Protein sprouty homolog 4 (Spry4), Mus musculus

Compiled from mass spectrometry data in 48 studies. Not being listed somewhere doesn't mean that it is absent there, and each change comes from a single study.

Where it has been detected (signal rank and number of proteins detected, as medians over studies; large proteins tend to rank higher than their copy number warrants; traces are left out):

late 2-cell embryo [#420 of 5200 (2 studies, 350 to 490)]
late 1-cell embryo [#510 of 5200 (2 studies, 470 to 550)]
4-cell embryo [#600 of 3600 (2 studies, 420 to 770)]
MII oocytes [#730 of 5200 (3 studies, 600 to 1200)]
8-cell embryo [#940 of 3900 (2 studies, 610 to 1300)]
2-cell embryo [#790 of 2200 (1 study)]
1-cell embryo [#870 of 2500 (1 study)]
morula [#1200 of 4300 (2 studies, 750 to 1600)]
Hepa 1-6 cells [#1600 of 6100 (2 studies, 1100 to 2000)]
BMA3.1A7 cells [#1700 of 5500 (1 study)]
oocytes [#1500 of 3600 (3 studies, 1200 to 1900)]
full-grown oocytes [#1800 of 3200 (2 studies, 960 to 2600)]
embryonic stem cells [#2300 of 5000 (12 studies, middle half 2000 to 2700)]
ML-1 cells [#3200 of 7100 (1 study)]
spinal cord stem cell cultures [#3700 of 7700 (1 study)]
LLC cells [#3500 of 5500 (1 study)]
spinal cord neural stem cells [#3500 of 5400 (1 study)]
glomerulus [#3900 of 6300 (1 study)]
primary neurons [#4900 of 9200 (1 study)]
tenocytes [#4200 of 6200 (1 study)]
posterior presomitic mesoderm [#4800 of 7800 (1 study)]
hippocampus [#4800 of 6800 (1 study)]

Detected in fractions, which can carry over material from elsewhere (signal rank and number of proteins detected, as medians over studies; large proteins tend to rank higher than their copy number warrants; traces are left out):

hippocampus, synaptosomes [#2400 of 8100 (1 study)]

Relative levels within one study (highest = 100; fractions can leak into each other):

late 2-cell embryo 100, 4-cell embryo 97, late 1-cell embryo 76, 8-cell embryo 64, down to blastocyst 18

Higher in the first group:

wild-type C. rodentium-attached cells (6 dpi) vs uninfected [EpCAM+ colonic epithelial cells sorted from distal colon of C57BL/6 mice]: 3.9× (n=3)
CRM12 C. rodentium-attached cells (6 dpi) vs uninfected [EpCAM+ colonic epithelial cells sorted from distal colon of C57BL/6 mice]: 3.8× (n=3)
24 h of epiblast-like cell induction vs untreated [mouse embryonic stem cells (E14TG2a) differentiated towards epiblast-like cells]: quantified only in 24 h (n=4)
48 h of epiblast-like cell induction vs untreated [mouse embryonic stem cells (E14TG2a) differentiated towards epiblast-like cells]: quantified only in 48 h (n=4)
72 h of epiblast-like cell induction vs untreated [mouse embryonic stem cells (E14TG2a) differentiated towards epiblast-like cells]: quantified only in 72 h (n=4)
serum/LIF steady state vs 2iL ground state [mouse E14Tg2a embryonic stem cells]: quantified only in SL steady state (n=3)
2iL to serum/LIF for 1 day vs 2iL [mouse E14Tg2a embryonic stem cells]: quantified only in SL day 1 (n=3)
2iL to serum/LIF for 3 days vs 2iL [mouse E14Tg2a embryonic stem cells]: quantified only in SL day 3 (n=3)
XO vs XX wild type [female 1.8 XX mouse embryonic stem cells]: 2.3× (n=6)
Klhl13 and Dusp9 heterozygous deletion vs XX wild type [female 1.8 XX mouse embryonic stem cells]: 2.6× (n=6)
high-fat diet-induced obesity vs chow-fed control [inguinal white adipose tissue of adult male C57BL/6J mice]: quantified only in high-fat diet (n=5)
Ndufs4 knockout vs non-targeting control [allograft tumors of mouse melanoma cells grown in C57BL/6 mice]: 1.4× (n=4)
postnatal day 15 vs day 10 [oocytes isolated from mouse ovaries]: 4.6× (n=6)
Pkp2 conditional knockout vs control [right ventricle of mice]: 1.7× (n=5)

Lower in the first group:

48 h vs 0 h [mouse embryonic stem cell-derived gastruloids]: quantified only in 0 h (n=3)
72 h vs 0 h [mouse embryonic stem cell-derived gastruloids]: quantified only in 0 h (n=3)
96 h vs 0 h [mouse embryonic stem cell-derived gastruloids]: quantified only in 0 h (n=3)
120 h vs 0 h [mouse embryonic stem cell-derived gastruloids]: quantified only in 0 h (n=3)
Slc6a6 (TauT) knockout vs wild type [Lin-negative leukemia stem cells sorted from spleens of leukemic mice]: 2.8× (n=5)
IgE and IL-4 vs untreated [cultured primary mouse mast cells]: quantified only in untreated (n=4)
4F mini-oocytes (day 21) vs in vivo fully grown oocytes [oocyte-like cells (mini-oocytes) induced in culture from mouse embryonic stem cells vs fully grown oocytes collected from ovaries of mice]: quantified only in In vivo oocytes (n=3)
CpG vs mock [MutuDC dendritic cell line from mouse]: quantified only in mock (n=3)
24 h 2D culture of primary hepatocytes vs whole liver [primary hepatocytes isolated from liver of adult male C57BL/6NTac mice and 2D-cultured vs liver of adult male C57BL/6NTac mice]: quantified only in Liver (n=8)

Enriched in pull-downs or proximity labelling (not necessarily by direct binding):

TMEM192-3xHA anti-HA LysoIP vs untagged background, cells expressing human APOE4 [anti-HA lysosome immunoprecipitates from mouse Neuro-2a neuroblastoma cells]: 14× (n=3)

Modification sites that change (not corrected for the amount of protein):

S126 phosphorylation (Q9WTP2): dexamethasone vs untreated, both insulin-stimulated [mouse 3T3-L1 adipocytes differentiated in culture]: 7.3× lower (n=4)
S126 phosphorylation (Q9WTP2): dexamethasone vs untreated, both unstimulated [mouse 3T3-L1 adipocytes differentiated in culture]: 8.4× lower (n=4)
S126 phosphorylation (Q9WTP2): 6 h of epiblast-like cell induction vs untreated [mouse embryonic stem cells (E14TG2a) differentiated towards epiblast-like cells]: quantified only in 6 h (n=4)
S281 phosphorylation (Q9WTP2): pilocarpine-induced status epilepticus vs mock treatment, both 24 h after, diazepam given to both [hippocampus of adult male C57BL/6N mice]: 1.6× higher (n=4)